**Tb927.6.2880 (kinesin, putative), Trypanosoma brucei**

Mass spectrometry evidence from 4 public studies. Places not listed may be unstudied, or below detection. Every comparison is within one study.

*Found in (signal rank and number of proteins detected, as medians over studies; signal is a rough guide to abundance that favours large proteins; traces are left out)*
- bloodstream form — rank 1400 of 3900 (1 study)
- cultured cells — rank 1600 of 3700 (3 studies, 580 to 2300)

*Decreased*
- Trypanosoma brucei TbPH1/TbKifX2A RNAi cells | TbPH1/TbKifX2A RNAi induced 3 days vs non-induced | 2.2× (n=3)
- Trypanosoma brucei TbPH1/TbKifX2A RNAi cells | TbPH1/TbKifX2A RNAi induced 5 days vs non-induced | 2× (n=3)